# CAMPLR22A2D_LOCUS2816 Genome assembly chromosome: II, Triticum aestivum

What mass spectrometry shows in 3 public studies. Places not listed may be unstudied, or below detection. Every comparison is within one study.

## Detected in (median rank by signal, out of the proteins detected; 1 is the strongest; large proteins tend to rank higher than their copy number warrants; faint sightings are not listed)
• root	#1100 of 6100 (1 study)
• yeast bread (Triticum aestivum with Saccharomyces cerevisiae)	#860 of 1400 (1 study)
• wheat flour	#1300 of 1900 (1 study)
• sourdough (microbial community with Triticum aestivum)	#1500 of 2500 (1 study)
• leaf	#2000 of 4100 (1 study)

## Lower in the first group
• leaves of hydroponically grown wheat seedlings (cultivar Leningradskaya 6); drought (20% PEG-6000, 8 days) vs control: 1.6x (n=3)